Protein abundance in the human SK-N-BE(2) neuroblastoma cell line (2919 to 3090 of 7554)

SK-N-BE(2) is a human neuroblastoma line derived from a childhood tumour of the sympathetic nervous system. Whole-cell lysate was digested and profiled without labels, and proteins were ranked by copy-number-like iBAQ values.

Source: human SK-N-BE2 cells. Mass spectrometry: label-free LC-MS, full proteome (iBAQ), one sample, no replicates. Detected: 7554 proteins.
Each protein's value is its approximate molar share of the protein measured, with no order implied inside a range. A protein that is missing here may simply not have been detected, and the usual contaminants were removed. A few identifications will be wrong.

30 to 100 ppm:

ARHGAP17
ATE1
ATN1
BCAS2
CAMK1D
CHN1
COG8
CRK
DDX10
DIS3L2
DPF2
ELAC2
ERI1
FMNL1
GCH1
GDAP1L1
GGCX
GIGYF2
GINS2
GOLGA2
GOPC
HSDL2
IGF2BP2
INTS3
ITSN1
IVNS1ABP
KDM3B
LCP2
LRRC41
MEPCE
MOCS2
MYCN
NOB1
PDLIM7
PHAX
POLR3F
PREPL
PTRHD1
RAB3GAP1
RBM22
RNF181
ROMO1
RPP38
RRS1
SEPTIN3
SWAP70
SYN1
TBCC
THSD7A
TIMM10
TRAPPC5
TRMT5
UAP1
UTP3
VPS53
ZC3H14
ZCRB1
ZFAND6

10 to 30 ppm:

ABCB7
ACOT8
ANAPC10
ANKRD17
ANO6
ARMCX3
ARPP19
ATP2B4
ATPAF1
B3GAT3
CASK
CLCC1
CRYZL1
CTSZ
DDR2
DDX41
DECR2
DHX16
DNAJC11
DR1
EMC10
EMC2
EXOC3
EXOC8
FAM168A
FECH
FERMT3
FLNC
FUNDC2
GBA1
GIT1
GLYR1
GPX4
GTPBP10
HARS2
HELLS
HLA-B
HSPA13
HSPBP1
INF2
KBTBD11
KCTD5
KIAA1143
KMT2B
LPP
MACROH2A1
MAPKAPK2
MCCC1
MECP2
MFN1
MSMO1
MT-ATP8
MTMR14
MTR
NAA30
NAPB
NCAPG2
NCAPH2
NEK7
NOL3
NOPCHAP1
NRF1
NSMCE3
NT5C2
NUMA1
NUP133
OGDHL
OSBPL3
OSBPL9
PACS1
PARVA
PATL1
PCBP4
PCOLCE
PDK3
PEX19/DCAF8
PHKB
PITPNA
PNKD
POLR1G
POLRMT
PROX1
PSMG1
REPS1
RFX5
RPS6KA1
RRBP1
RRP15
RRP8
RUSF1
SDCBP
SENP3
SLC25A10
SMARCD2
SQOR
SRSF5
STRA6
SUPT4H1
TCF4
TFB2M
TH
TP53BP1
TRIM33
UBE2G1
UBE3C
USP8
WASF1
WNK1
XRN1
YLPM1
YOD1
ZC3H4
ZFP91
ZNF638